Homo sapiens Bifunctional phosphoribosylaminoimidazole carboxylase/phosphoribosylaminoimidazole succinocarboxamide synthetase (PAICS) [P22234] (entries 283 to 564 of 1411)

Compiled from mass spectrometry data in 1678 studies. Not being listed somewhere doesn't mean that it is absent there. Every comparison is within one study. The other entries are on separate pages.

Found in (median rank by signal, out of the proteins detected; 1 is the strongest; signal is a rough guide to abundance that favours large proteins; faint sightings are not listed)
- NIH:OVCAR-3 cells | #310 of 4900 (1 study)
- LX-2 cells | #380 of 7300 (2 studies, 330 to 440)
- SW1990 cells | #380 of 7000 (1 study)
- SW480 and SW620 cells | #270 of 3700 (1 study)
- epithelial cells | #240 of 2900 (1 study)
- AC16 cells | #360 of 6500 (2 studies, 300 to 430)
- TEX cells | #370 of 6800 (1 study)
- T cells | #280 of 3700 (7 studies, 100 to 1100)
- mammary epithelial and breast cancer cell lines | #300 of 4300 (1 study)
- ACHN cells | #270 of 3400 (1 study)
- SK-N-SH cells (Homo sapiens with Japanese encephalitis virus) | #260 of 3200 (1 study)
- ECRF24 cells | #260 of 3300 (1 study)
- NCI-H1650 cells | #270 of 3300 (1 study)
- A549 cells | #360 of 6200 (33 studies, middle half 280 to 440)
- brain organoids (Homo sapiens with Oropouche virus) | #340 of 5200 (1 study)
- medial ganglionic eminence | #130 of 760 (1 study)
- iPSC-derived podocytes | #270 of 3400 (1 study)
- H226 cells | #260 of 3100 (1 study)
- MCF10A cells | #270 of 3400 (11 studies, middle half 200 to 370)
- iPSC-derived neural cells | #420 of 8300 (1 study)
- NCI-H292 cells | #210 of 2000 (1 study)
- EGI-1 cells | #360 of 5800 (1 study)
- THP-1 macrophages (Homo sapiens with Vaccinia virus) | #400 of 7200 (1 study)
- RCC4 cells | #380 of 6300 (1 study)
- BeWo b30 cells | #300 of 4000 (1 study)
- WM-266-4 cells | #230 of 2500 (1 study)
- KM12L4a cells | #360 of 5600 (1 study)
- pericytes (Homo sapiens with Human immunodeficiency virus 1 with Severe acute respiratory syndrome coronavirus 2) | #380 of 6500 (1 study)
- HUVEC | #370 of 6000 (7 studies, 180 to 760)
- SNU-475 cells | #150 of 1000 (1 study)
- patient-derived tumoroids | #390 of 6600 (1 study)
- Huh1 cells | #360 of 5900 (2 studies, 350 to 380)
- MAST109 cells | #450 of 8700 (1 study)
- BJ-5ta cells | #390 of 6400 (1 study)
- COR-L24 cells | #440 of 8500 (1 study)
- pancreatic duct-like organoids | #350 of 5200 (2 studies, 330 to 370)
- umbilical vein endothelial cells | #310 of 4100 (6 studies, 180 to 500)
- pancreatic cancer cells | #390 of 6300 (3 studies, 140 to 970)
- keratinocytes | #310 of 4100 (6 studies, 220 to 540)
- OCI-AML3 cells | #320 of 4300 (3 studies, 280 to 2000)
- brain endothelial cells | #450 of 8500 (1 study)
- UMRC-2 cells | #240 of 2400 (1 study)
- NCI-H1568 cells | #420 of 7200 (1 study)
- HPDE cells | #250 of 2500 (1 study)
- MRC-5 cells (Homo sapiens with Simian adenovirus Y25 with Severe acute respiratory syndrome coronavirus 2) | #380 of 5900 (1 study)
- iPSC-derived cardiac cells | #410 of 6800 (1 study)
- KMS-34 cells | #340 of 4700 (1 study)
- MRC-5 cells | #340 of 4700 (2 studies, 250 to 440)
- Mast97 cells | #470 of 8700 (1 study)
- MDA-MB-436 cells | #200 of 1600 (1 study)
- DAOY cells | #390 of 5900 (2 studies, 260 to 520)
- renal proximal tubular epithelial cells (Homo sapiens with BK polyomavirus) | #440 of 7500 (1 study)
- AsPC-1 cells | #320 of 4000 (3 studies, 150 to 340)
- CaOV3 cells | #360 of 5000 (1 study)
- SK-N-SH cells (Homo sapiens with West Nile virus) | #290 of 3200 (1 study)
- LM2 cells | #440 of 7400 (1 study)
- Huh7 xenograft tumor (Homo sapiens with Mus musculus) | #340 of 4400 (1 study)
- AMO-1 cells | #320 of 3900 (2 studies, 240 to 410)
- IMR-90 cells | #440 of 7500 (1 study)
- AML cells | #390 of 5800 (4 studies, 100 to 1300)
- OKF6/TERT1 cells | #330 of 4100 (1 study)
- brainstem organoids | #280 of 3000 (1 study)
- iPSC-derived dopaminergic neurons | #480 of 8800 (1 study)
- hTERT RPE-1 cells | #440 of 7100 (3 studies, 310 to 480)
- lentoid bodies | #480 of 8700 (1 study)
- HGEK-16 gingival keratinocytes (Homo sapiens with Aggregatibacter aphrophilus with Aggregatibacter actinomycetemcomitans) | #300 of 3300 (1 study)
- pericytes (Homo sapiens with Severe acute respiratory syndrome coronavirus 2) | #420 of 6500 (1 study)
- MUTZ-3 cells | #340 of 4200 (1 study)
- MCF7 and T47D cells | #450 of 7400 (1 study)
- SK-MEL-28 cells | #440 of 7000 (2 studies, 430 to 450)
- HPAC cells | #260 of 2400 (3 studies, 220 to 430)
- neuroepithelial stem cells | #300 of 3200 (1 study)
- SNU-423 cells | #440 of 6600 (1 study)
- 786-O cells | #180 of 1100 (4 studies, 28 to 300)
- MO3.13 cells | #230 of 1800 (4 studies, 130 to 390)
- paraganglioma | #320 of 3500 (1 study)
- LNCaP-abl cells | #230 of 1900 (1 study)
- HMC3 cells | #480 of 8100 (2 studies, 160 to 810)
- MKN cells | #260 of 2200 (1 study)
- Huh7 cells (Homo sapiens with Zika virus) | #230 of 1800 (1 study)
- THP-1 cells (Homo sapiens with Semliki Forest virus) | #380 of 4900 (1 study)
- 1BR3-hTERT cells | #470 of 7400 (1 study)
- RC-K8 cells | #480 of 7800 (1 study)
- renal proximal tubular epithelial cells | #470 of 7500 (1 study)
- T47D cells | #360 of 4300 (8 studies, middle half 260 to 470)
- internal thoracic artery endothelial cells | #300 of 3000 (1 study)
- Calu-3 cells (Homo sapiens with Severe acute respiratory syndrome coronavirus 2) | #470 of 7400 (4 studies, 330 to 740)
- HGEK-16 gingival keratinocytes (Homo sapiens with Aggregatibacter aphrophilus) | #320 of 3300 (1 study)
- cholangiocytes | #480 of 7500 (1 study)
- A549 cells (Homo sapiens with Human adenovirus C serotype 5) | #410 of 5600 (1 study)
- cancer cell lines | #460 of 6900 (2 studies, 220 to 700)
- HFE cells | #230 of 1700 (1 study)
- RMG-1 cells | #280 of 2500 (1 study)
- PNT1A cells | #400 of 5300 (1 study)
- NCI-H660 cells | #540 of 9500 (1 study)
- SK-MEL-239 cells | #380 of 4700 (1 study)
- medulloblastoma tumor | #510 of 8300 (1 study)
- Burkitt lymphoma tumor | #390 of 4900 (1 study)
- astrocytes | #350 of 4000 (3 studies, 210 to 780)
- HGEK-16 gingival keratinocytes | #310 of 3100 (1 study)
- SK-N-SH cells | #320 of 3300 (1 study)
- lateral ganglionic eminence | #160 of 770 (1 study)
- brain microvascular endothelial cells | #390 of 4900 (5 studies, 360 to 480)
- MDA-MB-415 cells | #360 of 4000 (1 study)
- BT-549 cells | #430 of 5900 (4 studies, 190 to 600)
- colon organoids | #330 of 3300 (3 studies, 220 to 340)
- stem cell-derived cardiomyocyte aggregates | #360 of 4000 (1 study)
- DKFZ-BT40 cells | #430 of 5600 (1 study)
- HaCaT cells (Homo sapiens with Human alphaherpesvirus 1) | #440 of 5800 (1 study)
- OMM2.5 cells | #330 of 3400 (1 study)
- ES-2 cells | #400 of 4800 (1 study)
- MSTO-211H spheroids | #110 of 360 (1 study)
- gastric cancer cell lines | #500 of 7500 (1 study)
- TIG-3 cells | #470 of 6700 (1 study)
- KCNR cells | #540 of 8700 (1 study)
- patient-derived glioblastoma cells | #370 of 4100 (1 study)
- colon goblet cells | #480 of 6800 (1 study)
- bone marrow stromal stem cells | #350 of 3700 (1 study)
- SCC61 cells | #340 of 3300 (1 study)
- glioblastoma | #340 of 3400 (8 studies, middle half 290 to 520)
- HCC827 cells | #390 of 4500 (2 studies, 330 to 460)
- diffuse intrinsic pontine glioma cells | #300 of 2600 (1 study)
- gingival fibroblasts (Homo sapiens with Human alphaherpesvirus 1) | #420 of 5200 (1 study)
- OVCAR-3 cells | #510 of 7300 (3 studies, 270 to 720)
- limbal epithelial stem cells | #380 of 4100 (1 study)
- SW48 cells | #350 of 3400 (1 study)
- bronchial epithelial cells | #360 of 3700 (3 studies, 250 to 1300)
- NCI-H2030 cells | #450 of 5600 (2 studies, 400 to 510)
- low-grade serous ovarian carcinoma cell lines | #440 of 5500 (1 study)
- LN-18 cells | #290 of 2300 (1 study)
- luminal progenitor cells | #460 of 5800 (1 study)
- SK-OV-3 cells | #380 of 3900 (5 studies, 190 to 570)
- HK-2 cells | #420 of 4600 (2 studies, 280 to 560)
- lung endothelial cells | #560 of 8500 (1 study)
- SW1710 cells | #310 of 2500 (1 study)
- endothelial cells | #400 of 4300 (1 study)
- A549-ACE2 cells (Homo sapiens with Severe acute respiratory syndrome coronavirus 2) | #460 of 5700 (3 studies, 260 to 670)
- kidney tubular epithelial cells | #590 of 9200 (1 study)
- triple-negative breast cancer cells | #300 of 2300 (1 study)
- pluripotent stem cell-derived neurons | #400 of 4100 (1 study)
- dermal microvascular endothelial cells | #510 of 6700 (2 studies, 480 to 550)
- TT cells | #570 of 8100 (1 study)
- bone marrow leukemic blasts | #290 of 2200 (1 study)
- ovarian tumor | #540 of 7300 (3 studies, 390 to 590)
- AML blasts | #480 of 5800 (2 studies, 320 to 640)
- RPE1 cells | #350 of 3000 (5 studies, 220 to 460)
- THP-1 macrophages | #400 of 4000 (10 studies, middle half 360 to 530)
- A-498 cells | #460 of 5300 (2 studies, 240 to 690)
- Huh7 cells (Homo sapiens with Poliovirus) | #270 of 1800 (1 study)
- Calu-3 cells | #550 of 7400 (2 studies, 500 to 600)
- peripheral blood leukemia cells | #480 of 5600 (3 studies, 430 to 600)
- Caki-2 cells | #290 of 2100 (2 studies)
- trophectoderm stem cells | #350 of 3000 (1 study)
- KURAMOCHI cells | #460 of 5100 (1 study)
- SQ20B cells | #370 of 3200 (1 study)
- A549 cells (Homo sapiens with Severe acute respiratory syndrome coronavirus 2) | #410 of 4100 (4 studies, 320 to 960)
- glioblastoma tumor | #360 of 3100 (1 study)
- Hs 766T cells | #320 of 2400 (2 studies, 210 to 430)
- medulla oblongata | #350 of 2900 (1 study)
- induced neurons | #500 of 5900 (5 studies, 200 to 840)
- A549-hACE2 cells (Homo sapiens with Severe acute respiratory syndrome coronavirus 2) | #530 of 6700 (1 study)
- kidney endothelial cells | #600 of 8500 (1 study)
- iPSC-derived myoblasts | #500 of 5700 (1 study)
- mesangial cells | #540 of 6800 (1 study)
- JHOC-5 cells | #540 of 6900 (2 studies, 420 to 670)
- 3D intestinal model | #220 of 1100 (1 study)
- neurons | #500 of 5800 (1 study)
- MEG-01 cells | #560 of 7300 (2 studies, 320 to 810)
- bone marrow | #410 of 3800 (2 studies, 320 to 500)
- organotypic epidermis | #540 of 6700 (1 study)
- dorsal subventricular zone | #180 of 770 (1 study)
- C-28/I2 cells | #410 of 3800 (1 study)
- HCCLM3 cells | #510 of 5800 (1 study)
- LGG275 astrocytoma cells | #490 of 5300 (1 study)
- JJN-3 cells | #620 of 8400 (1 study)
- trophoblast stem cells | #480 of 5200 (2 studies, 280 to 690)
- midbrain organoids | #440 of 4400 (2 studies, 230 to 660)
- PEO1 cells | #530 of 6300 (1 study)
- hepatic progenitor cells | #390 of 3400 (1 study)
- iPSC-derived cardiomyocytes | #460 of 4600 (8 studies, middle half 210 to 700)
- HFFF-TERT fibroblasts (Homo sapiens with human cytomegalovirus) | #510 of 5800 (1 study)
- hESC-derived organoids | #580 of 7200 (1 study)
- teratoma | #400 of 3400 (1 study)
- cancer-associated fibroblasts | #560 of 6700 (2 studies, 490 to 630)
- A549-hACE2 cells | #560 of 6700 (1 study)
- RH36 cells | #450 of 4300 (1 study)
- iPSC-derived cortical neurons | #510 of 5500 (2 studies, 170 to 840)
- RT-112 cells | #350 of 2600 (2 studies, 200 to 500)
- BEAS-2B cells | #350 of 2500 (3 studies, 290 to 470)
- HPAF-II cells | #360 of 2700 (3 studies, 280 to 590)
- red blood cells | #190 of 760 (5 studies, 100 to 300)
- cervical squamous cell carcinoma cells | #550 of 6300 (1 study)
- ARPE-19 cells | #560 of 6600 (2 studies, 520 to 610)
- bone marrow plasma cells | #490 of 4900 (2 studies)
- HCT-15 cells | #540 of 5900 (2 studies, 170 to 900)
- ventricular zone | #360 of 2600 (1 study)
- EA.hy926 cells | #620 of 7900 (2 studies, 490 to 750)
- 451Lu cells | #440 of 4000 (1 study)
- Huh-7 Lunet cells | #360 of 2700 (1 study)
- OE33 cells | #480 of 4600 (2 studies, 400 to 560)
- embryo | #240 of 1200 (1 study)
- prostate cancer cells | #480 of 4500 (4 studies, 290 to 1100)
- intestinal organoid monolayers (Homo sapiens with microbial community) | #570 of 6300 (1 study)
- liver sinusoidal endothelial cells | #590 of 6800 (1 study)
- OSU-CLL cells | #210 of 840 (1 study)
- BT40 cells | #490 of 4600 (1 study)
- Hs 578T cells | #540 of 5600 (2 studies, 350 to 730)
- lens | #210 of 880 (2 studies, 190 to 230)
- acute myeloid leukemia cells | #470 of 4300 (1 study)
- Huh7 cells (Homo sapiens with MERS coronavirus) | #600 of 6900 (1 study)
- lung airway cells | #280 of 1500 (1 study)
- thymus | #400 of 3100 (1 study)
- hCMEC/D3 cells | #540 of 5500 (2 studies, 210 to 870)
- BxPC-3 cells | #420 of 3300 (3 studies, 230 to 420)
- CD4+ T cells | #520 of 5200 (4 studies, 330 to 1400)
- transplanted colon organoids | #500 of 4700 (1 study)
- A549-ACE2 cells | #550 of 5700 (3 studies, 250 to 570)
- GAMG cells | #620 of 7000 (2 studies, 520 to 720)
- liver endothelial cells | #680 of 8400 (1 study)
- high-grade glioma | #440 of 3500 (2 studies, 340 to 540)
- iPSC-derived retinal pigment epithelium | #650 of 7600 (1 study)
- cortical neurons | #350 of 2200 (1 study)
- ovarian carcinoma | #500 of 4400 (1 study)
- Huh7 cells (Homo sapiens with Dengue virus) | #320 of 1800 (1 study)
- low-density neutrophils | #430 of 3200 (1 study)
- OCI-Ly1 cells | #680 of 7900 (1 study)
- HFE145 cells | #370 of 2400 (1 study)
- epidermis of skin equivalent | #460 of 3700 (1 study)
- HFFF-TERT fibroblasts (Homo sapiens with Vaccinia virus) | #640 of 6900 (2 studies, 540 to 730)
- cytotrophoblast progenitor cells | #410 of 2900 (1 study)
- H460 cells | #530 of 4800 (2 studies, 200 to 860)
- HFFF-TERT fibroblasts | #640 of 6900 (2 studies, 520 to 750)
- JSQ-3 cells | #440 of 3300 (1 study)
- MDA-MB-231-LM2 cells | #580 of 5600 (1 study)
- articular chondrocytes | #660 of 7200 (1 study)
- 3D intestinal model (Homo sapiens with Entamoeba histolytica) | #270 of 1200 (1 study)
- olfactory neuroepithelial cells | #420 of 2900 (1 study)
- induced regulatory T cells | #460 of 3500 (1 study)
- SK-HEP-1 cells | #480 of 3600 (1 study)
- podocytes | #410 of 2700 (2 studies, 210 to 600)
- SU.86.86 cells | #700 of 7900 (1 study)
- melanoma | #680 of 7300 (3 studies, 150 to 1000)
- fibroblasts (Homo sapiens with human cytomegalovirus) | #640 of 6600 (1 study)
- aortic endothelial cells | #620 of 6100 (2 studies, 480 to 760)
- cartilage chondrocytes | #440 of 3100 (1 study)
- mesenchymal stem cells | #550 of 4800 (4 studies, 110 to 1800)
- OVSAHO cells | #560 of 5000 (1 study)
- peripheral blood leukocytes | #510 of 4100 (1 study)
- differentiated SH-SY5Y cells | #290 of 1300 (1 study)
- adrenal medulla | #390 of 2400 (1 study)
- vertebra | #610 of 5700 (1 study)
- Hs68 cells | #270 of 1200 (1 study)
- urothelial tumor cells | #490 of 3700 (1 study)
- metastatic pancreatic ductal adenocarcinoma tumor | #670 of 7000 (1 study)
- dermal lymphatic endothelial cells | #550 of 4600 (1 study)
- skeletal muscle myotubes | #470 of 3400 (2 studies, 300 to 650)
- 3D bone model | #470 of 3300 (1 study)
- primary hepatocytes | #570 of 4900 (3 studies, 360 to 680)
- pelvis | #610 of 5400 (1 study)
- seminal plasma | #230 of 780 (1 study)
- bone marrow mesenchymal progenitor cells | #490 of 3500 (1 study)
- cardiac endothelial cells | #760 of 8400 (1 study)
- AGS cells | #600 of 5300 (3 studies, 540 to 670)
- A549-ACE2 cells (Homo sapiens with Severe acute respiratory syndrome-related coronavirus) | #630 of 5700 (1 study)
- iPSC-derived endothelial cells | #690 of 6700 (1 study)
- iPSC-derived astrocytes | #690 of 6800 (4 studies, 380 to 800)
- peripheral blood AML blasts | #630 of 5500 (1 study)
- ascending colon | #400 of 2300 (1 study)
- MNT-1 cells | #640 of 5800 (2 studies, 400 to 880)
- sperm | #430 of 2600 (9 studies, middle half 330 to 440)
- lung adenocarcinoma cells | #640 of 5600 (3 studies, 150 to 980)
- microglia | #730 of 7200 (1 study)
- KYSE-270 cells | #780 of 8300 (1 study)
- intrahepatic cholangiocarcinoma cell lines | #440 of 2700 (1 study)
- HEK293T cells (Homo sapiens with Human immunodeficiency virus 2) | #250 of 820 (1 study)
- NUGC-4 cells | #420 of 2300 (1 study)
- osteoblasts | #730 of 7100 (1 study)
- SNU-387 cells | #700 of 6300 (2 studies, 510 to 880)
- colorectal tumor | #560 of 4000 (5 studies, 390 to 730)
- liver | #600 of 4700 (21 studies, middle half 480 to 730)
- iPSC-derived midbrain dopaminergic neurons | #720 of 6800 (2 studies, 530 to 920)
- coronary artery endothelial cells | #550 of 3900 (4 studies, 270 to 830)